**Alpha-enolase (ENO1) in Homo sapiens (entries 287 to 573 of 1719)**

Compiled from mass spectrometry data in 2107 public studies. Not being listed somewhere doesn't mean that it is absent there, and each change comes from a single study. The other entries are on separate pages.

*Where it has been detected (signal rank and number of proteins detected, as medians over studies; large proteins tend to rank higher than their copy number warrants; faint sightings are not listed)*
luminal progenitor cells: no. 14 of 5800 (1 study)
RS4;11 cells: no. 14 of 5800 (1 study)
RPE1 cells: no. 10 of 3000 (6 studies, 4 to 22)
EGI-1 cells: no. 14 of 5800 (1 study)
HFE145 cells: no. 9 of 2400 (1 study)
BT12 cells: no. 9 of 2400 (1 study)
A375R cells: no. 14 of 5600 (1 study)
Huh7 cells (Homo sapiens with SARS coronavirus): no. 15 of 6500 (1 study)
hTERT-BJ-5ta fibroblasts: no. 9 of 2300 (1 study)
intermediate monocytes: no. 12 of 4100 (1 study)
SK-BR-3 cells: no. 14 of 5600 (3 studies, 10 to 43)
MCF10A cells: no. 11 of 3400 (11 studies, middle half 5 to 20)
HCC1937 cells: no. 12 of 4100 (1 study)
bone marrow stromal cells: no. 10 of 2800 (2 studies, 8 to 12)
ovarian clear cell carcinoma cells: no. 15 of 6100 (1 study)
hepatocyte-like cells: no. 11 of 3300 (1 study)
KCNR cells: no. 18 of 8700 (1 study)
Caco-2 cells: no. 13 of 4500 (7 studies, 4 to 160)
UM-UC-3 cells: no. 12 of 4100 (2 studies, 10 to 15)
gingival fibroblasts (Homo sapiens with Human alphaherpesvirus 1): no. 14 of 5200 (1 study)
MV4-11 cells: no. 16 of 6300 (6 studies, 5 to 44)
lung endothelial cells: no. 18 of 8500 (1 study)
A549-hACE2 cells (Homo sapiens with Severe acute respiratory syndrome coronavirus 2): no. 16 of 6700 (1 study)
monocyte-derived dendritic cells: no. 9 of 2100 (1 study)
endothelial colony forming cells: no. 18 of 8300 (1 study)
Jurkat cells: no. 14 of 5000 (20 studies, middle half 8 to 24)
pericytes: no. 16 of 6500 (1 study)
U2OS cells: no. 14 of 5000 (19 studies, middle half 10 to 22)
A549-ACE2 cells (Homo sapiens with Severe acute respiratory syndrome-related coronavirus): no. 15 of 5700 (1 study)
A549-ACE2 cells (Homo sapiens with Severe acute respiratory syndrome coronavirus 2): no. 15 of 5700 (3 studies, 2 to 16)
Hs 578T cells: no. 15 of 5600 (2 studies, 13 to 17)
tumor pericytes: no. 15 of 5600 (1 study)
OKF6/TERT1 cells: no. 13 of 4100 (1 study)
liver metastasis: no. 17 of 7000 (1 study)
Capan-2 cells: no. 10 of 2400 (3 studies, 10 to 30)
aortic endothelial cells: no. 16 of 6100 (2 studies, 13 to 19)
293T cells: no. 15 of 5400 (2 studies, 10 to 20)
HepG2 cells: no. 16 of 5700 (22 studies, middle half 13 to 20)
teratoma: no. 12 of 3400 (1 study)
brain endothelial cells: no. 19 of 8500 (1 study)
Patu-T cells: no. 11 of 2800 (1 study)
iPSC-derived myoblasts: no. 16 of 5700 (1 study)
CD4+CCR6+ T cells: no. 15 of 5000 (1 study)
cerebellum: no. 13 of 3700 (5 studies, 10 to 34)
Mast97 cells: no. 20 of 8700 (1 study)
LS1034 cells: no. 19 of 7900 (1 study)
HAP1 cells: no. 18 of 7000 (12 studies, middle half 7 to 28)
GSC456 glioblastoma stem cells: no. 18 of 7000 (1 study)
BxPC-3 cells: no. 12 of 2800 (4 studies, 4 to 22)
regulatory T cells: no. 12 of 3100 (1 study)
DU145 cells: no. 17 of 6200 (2 studies, 7 to 27)
coronary artery smooth muscle cells: no. 13 of 3600 (2 studies, 10 to 16)
thymus: no. 12 of 3100 (1 study)
kidney endothelial cells: no. 20 of 8500 (1 study)
iPSC-derived neuronal cells: no. 19 of 7600 (1 study)
amygdala: no. 9 of 1700 (1 study)
liver endothelial cells: no. 20 of 8400 (1 study)
Caco-2 cells (Homo sapiens with Severe acute respiratory syndrome coronavirus 2): no. 16 of 5100 (4 studies, 7 to 33)
H441 cells: no. 19 of 7600 (3 studies, 12 to 24)
BT-20 cells: no. 17 of 6000 (2 studies, 16 to 18)
N/TERT keratinocytes: no. 15 of 4700 (1 study)
KGN cells: no. 14 of 4100 (3 studies, 12 to 21)
Flp-In T-REx 293 cells: no. 20 of 8300 (1 study)
frontal cortex: no. 13 of 3500 (6 studies, 7 to 36)
BeWo b30 cells: no. 14 of 4000 (1 study)
trophoblast stem cells: no. 16 of 5200 (2 studies, 13 to 19)
ovarian tumor: no. 19 of 7300 (3 studies, 12 to 22)
WM-266-4 cells: no. 11 of 2500 (1 study)
medulla oblongata: no. 12 of 2900 (1 study)
Huh7 cells: no. 18 of 6500 (14 studies, middle half 14 to 31)
MOLM-13 cells: no. 16 of 4800 (4 studies, 2 to 17)
podocytes: no. 12 of 2700 (2 studies, 11 to 12)
AC16 cells: no. 18 of 6500 (2 studies, 14 to 22)
A2780 cells: no. 18 of 6100 (4 studies, 2 to 31)
prostate cancer organoids: no. 19 of 7100 (1 study)
bone marrow: no. 14 of 3800 (2 studies, 6 to 22)
DKFZ-BT40 cells: no. 17 of 5600 (1 study)
SW1463 cells: no. 21 of 8600 (1 study)
MDA-MB-468 cells: no. 17 of 5600 (5 studies, 2 to 22)
MDA-MB-231-LM2 cells: no. 17 of 5600 (1 study)
NIH:OVCAR-3 cells: no. 16 of 4900 (1 study)
OCI-AML3 cells: no. 15 of 4300 (3 studies, 7 to 90)
GP2d cells: no. 18 of 6200 (1 study)
tumor interstitial fluid: no. 8 of 1400 (2 studies, 4 to 13)
acute myeloid leukemia cells: no. 15 of 4300 (1 study)
A549 cells: no. 18 of 6200 (33 studies, middle half 12 to 22)
SUIT-2 cells: no. 11 of 2300 (2 studies, 7 to 15)
blood outgrowth endothelial cells: no. 21 of 8300 (1 study)
SNU-C5 cells (Homo sapiens with Escherichia coli): no. 22 of 9100 (1 study)
bone marrow stromal stem cells: no. 14 of 3700 (1 study)
H460 cells: no. 16 of 4800 (2 studies, 15 to 17)
myoblasts: no. 12 of 2700 (2 studies, 6 to 18)
bronchial epithelial cells (Homo sapiens with Severe acute respiratory syndrome coronavirus 2): no. 17 of 5400 (1 study)
pericytes (Homo sapiens with Human immunodeficiency virus 1 with Severe acute respiratory syndrome coronavirus 2): no. 19 of 6500 (1 study)
pancreatic duct-like organoids: no. 17 of 5200 (2 studies, 15 to 19)
AsPC-1 cells: no. 15 of 4000 (3 studies, 15 to 36)
myotubes: no. 12 of 2500 (3 studies, 6 to 44)
choroid plexus organoids: no. 19 of 6300 (1 study)
tumor: no. 19 of 6200 (1 study)
SK-N-BE(2) cells (Homo sapiens with Human alphaherpesvirus 3): no. 18 of 5600 (1 study)
Huh7 cells (Homo sapiens with Severe acute respiratory syndrome coronavirus 2): no. 18 of 5900 (2 studies, 5 to 32)
ovarian carcinoma: no. 16 of 4400 (1 study)
NCI-H1650 cells: no. 14 of 3300 (1 study)
T24 cells: no. 16 of 4400 (4 studies, 8 to 170)
oral squamous cell carcinoma tissue: no. 10 of 1700 (1 study)
colon cancer cells: no. 19 of 6100 (1 study)
3D intestinal model: no. 8 of 1100 (1 study)
HPAC cells: no. 12 of 2400 (3 studies, 10 to 19)
VCaP cells: no. 20 of 6300 (2 studies, 19 to 20)
HCA2 fibroblasts: no. 11 of 2000 (1 study)
HT-29 cells: no. 21 of 7100 (6 studies, 6 to 180)
BJ-5ta cells: no. 20 of 6400 (1 study)
HLE-B3 cells: no. 17 of 4600 (1 study)
SNU-475 cells: no. 8 of 1000 (1 study)
HPAF-II cells: no. 13 of 2700 (3 studies, 10 to 19)
RD cells: no. 22 of 7700 (2 studies, 21 to 23)
monocytes: no. 14 of 2900 (4 studies, 11 to 22)
CD4+ T cells: no. 13 of 2700 (5 studies, 4 to 190)
CD3+ T cells: no. 14 of 3100 (1 study)
metastatic pancreatic ductal adenocarcinoma tumor: no. 21 of 7000 (1 study)
iPSC-derived astrocytes (Homo sapiens with JC polyomavirus): no. 22 of 7600 (1 study)
iPSC-derived macrophages: no. 17 of 4500 (4 studies, 9 to 47)
imBMEP-A cells: no. 15 of 3500 (1 study)
SU-DIPGXIII cells: no. 13 of 2600 (1 study)
cholangiocytes: no. 22 of 7500 (1 study)
Huh7 xenograft tumor (Homo sapiens with Mus musculus): no. 17 of 4400 (1 study)
Huh7 cells (Homo sapiens with Dengue virus): no. 11 of 1800 (1 study)
H1299 cells: no. 22 of 7300 (3 studies, 13 to 33)
dental pulp stem cells: no. 17 of 4400 (1 study)
SNU-C5 cells: no. 23 of 8000 (1 study)
hepatic progenitor cells: no. 15 of 3400 (1 study)
nasal epithelium ALI culture (Homo sapiens with Severe acute respiratory syndrome coronavirus 2): no. 17 of 4300 (1 study)
nasal epithelium ALI culture: no. 17 of 4300 (1 study)
pericytes (Homo sapiens with Severe acute respiratory syndrome coronavirus 2): no. 21 of 6500 (1 study)
PL45 cells: no. 13 of 2500 (1 study)
Calu-3 cells (Homo sapiens with Severe acute respiratory syndrome coronavirus 2): no. 22 of 7400 (4 studies, 13 to 40)
MNT-1 cells: no. 20 of 5800 (2 studies, 8 to 32)
neurons: no. 20 of 5800 (1 study)
pancreatic ductal adenocarcinoma cells: no. 10 of 1400 (1 study)
umbilical vein endothelial cells: no. 17 of 4100 (6 studies, 8 to 31)
SK-N-SH cells (Homo sapiens with West Nile virus): no. 15 of 3200 (1 study)
SK-HEP-1 cells: no. 16 of 3600 (1 study)
dermal fibroblasts: no. 20 of 5300 (10 studies, middle half 18 to 21)
Ewing sarcoma xenograft tumors (Homo sapiens with Mus musculus): no. 20 of 5600 (1 study)
OV81.2 cells: no. 23 of 7200 (1 study)
bronchial epithelial cells (Homo sapiens with Severe acute respiratory syndrome-related coronavirus): no. 20 of 5400 (1 study)
cardiac endothelial cells: no. 25 of 8400 (1 study)
triple-negative breast cancer cells: no. 13 of 2300 (1 study)
SCC13 cells: no. 18 of 4400 (1 study)
HD-MB03 cells: no. 18 of 4300 (2 studies, 15 to 21)
A549 cells (Homo sapiens with Influenza B virus): no. 20 of 5300 (1 study)
ventricular zone: no. 14 of 2600 (1 study)
RCC4 cells: no. 22 of 6300 (1 study)
ABC-1 cells: no. 16 of 3300 (1 study)
U-87 MG cells: no. 20 of 5200 (4 studies, 8 to 40)
HMC3 cells: no. 25 of 8100 (2 studies, 6 to 44)
BEAS-2B cells: no. 14 of 2500 (3 studies, 8 to 20)
premotor cortex: no. 17 of 3700 (1 study)
OVCAR-3 cells: no. 24 of 7300 (3 studies, 10 to 95)
jejunal enteroids: no. 23 of 6700 (1 study)
SW480 and SW620 cells: no. 17 of 3700 (1 study)
glioblastoma: no. 16 of 3400 (8 studies, middle half 14 to 19)
iPSC-derived microglia: no. 20 of 4800 (4 studies, 12 to 45)
HEL cells: no. 21 of 5500 (1 study)
JHOC-5 cells: no. 24 of 6900 (2 studies, 21 to 26)
3D intestinal model (Homo sapiens with Entamoeba histolytica): no. 10 of 1200 (1 study)
SH-SY5Y cells: no. 24 of 7100 (16 studies, middle half 13 to 46)
A549 cells (Homo sapiens with Simian adenovirus Y25 with Severe acute respiratory syndrome coronavirus 2): no. 23 of 6400 (1 study)
PNT1A cells: no. 21 of 5300 (1 study)
Huh-7 Lunet cells: no. 15 of 2700 (1 study)
iPSC-derived cardiac cells: no. 24 of 6800 (1 study)
SiHa cells: no. 11 of 1400 (1 study)
Purkinje cells: no. 17 of 3400 (1 study)
conventional CD4+ T cells: no. 16 of 3000 (1 study)
A-498 cells: no. 22 of 5300 (2 studies, 14 to 29)
LN-18 cells: no. 14 of 2300 (1 study)
KURAMOCHI cells: no. 21 of 5100 (1 study)
22Rv1 cells: no. 21 of 5100 (9 studies, middle half 9 to 38)
OMM2.3 cells: no. 17 of 3300 (1 study)
D283 Med cells: no. 29 of 9600 (1 study)
kidney: no. 16 of 2700 (10 studies, middle half 13 to 24)
embryonic stem cells: no. 25 of 7100 (6 studies, 18 to 77)
H1792 cells: no. 16 of 2900 (1 study)
A549 cells (Homo sapiens with Influenza A virus): no. 25 of 7100 (4 studies, 8 to 49)
A549 cells (Homo sapiens with Severe acute respiratory syndrome coronavirus 2): no. 19 of 4100 (4 studies, 9 to 25)
MFM223 and MDA-MB-231 cells: no. 25 of 6900 (1 study)
liver sinusoidal endothelial cells: no. 25 of 6800 (1 study)
HEK293T cells (Homo sapiens with Severe acute respiratory syndrome coronavirus 2): no. 22 of 5200 (1 study)
NCI-H1568 cells: no. 26 of 7200 (1 study)
chronic lymphocytic leukemia cells: no. 19 of 3800 (3 studies, 9 to 24)
HFF-1 cells (Homo sapiens with Monkeypox virus): no. 17 of 3000 (1 study)
KARPAS-45 cells: no. 18 of 3400 (1 study)
neural stem cell spheroids: no. 16 of 2600 (1 study)
skin fibroblasts: no. 20 of 3900 (10 studies, middle half 9 to 27)
MM.1S cells: no. 24 of 5600 (8 studies, middle half 10 to 31)
keratinocytes: no. 20 of 4100 (6 studies, 9 to 37)
1BR3-hTERT cells: no. 27 of 7400 (1 study)
SU.86.86 cells: no. 28 of 7900 (1 study)
dentate gyrus: no. 22 of 4900 (1 study)
HSC-6 cells: no. 18 of 3200 (1 study)
GAMG cells: no. 26 of 7000 (2 studies, 15 to 38)
SK-N-SH cells (Homo sapiens with Japanese encephalitis virus): no. 18 of 3200 (1 study)
NCI-H660 cells: no. 31 of 9500 (1 study)
pancreatic ductal adenocarcinoma xenograft (Homo sapiens with Mus musculus): no. 17 of 2800 (1 study)
synovial fibroblasts: no. 15 of 2200 (3 studies, 6 to 93)
Tig120 fibroblasts: no. 19 of 3500 (1 study)
MCF7 cells: no. 21 of 4200 (37 studies, middle half 11 to 30)
CHLA-266 cells: no. 17 of 2700 (1 study)
iPSC-derived endothelial cells: no. 27 of 6700 (1 study)
brain microvascular endothelial cells: no. 23 of 4900 (5 studies, 17 to 30)
SK-N-SH cells: no. 19 of 3300 (1 study)
DKFZ-BT66 cells: no. 25 of 5700 (1 study)
myoblasts (Homo sapiens with Zika virus): no. 19 of 3300 (1 study)
hippocampal graft (Homo sapiens with Mus musculus): no. 29 of 7600 (1 study)
MAST109 cells: no. 31 of 8700 (1 study)
olfactory neuroepithelial cells: no. 18 of 2900 (1 study)
Hep3B2.1-7 cells: no. 27 of 6600 (1 study)
OE19 cells: no. 19 of 3200 (1 study)
lung tumor: no. 23 of 4700 (5 studies, 9 to 170)
T2 cells: no. 23 of 4700 (1 study)
LN-229 cells: no. 15 of 2000 (2 studies, 10 to 20)
LX-2 cells: no. 29 of 7300 (2 studies, 21 to 37)
bone marrow mesenchymal progenitor cells: no. 20 of 3500 (1 study)
OVSAHO cells: no. 24 of 5000 (1 study)
embryoid bodies: no. 29 of 7200 (1 study)
pancreatic cancer cells: no. 27 of 6300 (3 studies, 14 to 62)
hippocampus: no. 22 of 4100 (4 studies, 12 to 27)
143B cells: no. 23 of 4500 (1 study)
temporal lobe: no. 21 of 3800 (1 study)
meibomian gland carcinoma cells: no. 21 of 3800 (1 study)
OSU-CLL cells: no. 10 of 840 (1 study)
MKN45 cells: no. 17 of 2400 (1 study)
T47D cells: no. 22 of 4300 (8 studies, middle half 8 to 33)
bronchial epithelial cells: no. 21 of 3700 (3 studies, 10 to 30)
ES-2 cells: no. 24 of 4800 (1 study)
lung adenocarcinoma cells: no. 26 of 5600 (3 studies, 14 to 54)
colorectal tumor: no. 22 of 4000 (5 studies, 19 to 120)
pancreatic neuroendocrine neoplasm: no. 29 of 7000 (1 study)
IGROV1 cells: no. 25 of 5200 (1 study)
astrocytes: no. 22 of 4000 (3 studies, 16 to 67)
MRC-5 cells (Homo sapiens with Simian adenovirus Y25 with Severe acute respiratory syndrome coronavirus 2): no. 27 of 5900 (1 study)
metastatic tumor: no. 16 of 2100 (1 study)
cytotrophoblast progenitor cells: no. 19 of 2900 (1 study)
HFFF-TERT fibroblasts (Homo sapiens with Human betaherpesvirus 5): no. 30 of 7000 (2 studies, 18 to 41)
diffuse intrinsic pontine glioma cells: no. 18 of 2600 (1 study)
HK-2 cells: no. 24 of 4600 (2 studies, 16 to 32)
MRC-5 cells: no. 21 of 3500 (3 studies, 12 to 25)
cardiac fibroblasts: no. 20 of 3200 (2 studies, 17 to 23)
occipital cortex: no. 22 of 3800 (1 study)
glioblastoma tumor: no. 20 of 3100 (1 study)
SW1710 cells: no. 18 of 2500 (1 study)
monocyte-derived macrophages: no. 21 of 3400 (11 studies, middle half 14 to 32)
AGS cells: no. 26 of 5300 (3 studies, 24 to 27)
tonsil: no. 22 of 3600 (2 studies, 15 to 28)
medulloblastoma: no. 32 of 7700 (2 studies, 17 to 46)
SUIT-2.028 cells: no. 15 of 1700 (1 study)
parietal cortex: no. 22 of 3700 (1 study)
olfactory bulb: no. 20 of 3000 (2 studies, 16 to 24)
colon organoids: no. 21 of 3300 (3 studies, 16 to 24)
3D bone model: no. 21 of 3300 (1 study)
skeletal muscle organoids: no. 11 of 920 (1 study)
HaCaT cells: no. 18 of 2300 (10 studies, middle half 12 to 26)
brainstem organoids: no. 20 of 3000 (1 study)
bone marrow mesenchymal stromal cells: no. 26 of 4800 (2 studies, 24 to 27)
vertebra: no. 28 of 5700 (1 study)
breast cell lines: no. 18 of 2300 (1 study)
NT2 cells: no. 29 of 6100 (2 studies, 14 to 44)
mesangial cells: no. 31 of 6800 (1 study)
skeletal muscle myotubes: no. 22 of 3400 (2 studies, 10 to 34)
pluripotent stem cell-derived neurons: no. 24 of 4100 (1 study)
HFF-1 cells: no. 26 of 4700 (4 studies, 14 to 32)
K029A cells: no. 31 of 6600 (1 study)
high-grade glioma: no. 22 of 3500 (2 studies, 19 to 26)
SaOS-2 cells: no. 32 of 7000 (1 study)
naive B cells: no. 22 of 3300 (2 studies, 13 to 31)
pancreatic tumor: no. 28 of 5100 (4 studies, 11 to 33)
liver microtissues: no. 14 of 1300 (1 study)
kidney organoids: no. 24 of 3800 (2 studies, 9 to 39)
stem cell-derived cerebral organoids: no. 29 of 5600 (1 study)
MO3.13 cells: no. 16 of 1700 (3 studies, 11 to 23)
coronary artery endothelial cells: no. 24 of 3900 (4 studies, 15 to 41)
HFF-1 cells (Homo sapiens with Human betaherpesvirus 5): no. 28 of 5100 (1 study)
macrophages: no. 24 of 3600 (2 studies, 16 to 32)
peripheral blood mononuclear cells: no. 31 of 5900 (5 studies, 9 to 270)
substantia nigra: no. 23 of 3200 (4 studies, 15 to 31)
iPSC-derived dopaminergic neurons: no. 38 of 8800 (1 study)
skin-derived mast cells: no. 26 of 4100 (1 study)